Title: At5g11910, Alpha/beta-Hydrolases superfamily protein in Arabidopsis thaliana

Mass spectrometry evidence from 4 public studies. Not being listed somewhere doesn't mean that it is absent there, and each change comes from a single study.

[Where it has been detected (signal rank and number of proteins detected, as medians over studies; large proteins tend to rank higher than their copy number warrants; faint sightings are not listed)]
mature pollen — rank 2600 of 3700 (1 study)
seed — rank 3900 of 7800 (1 study)
root — rank 4800 of 7100 (2 studies, 4600 to 5100)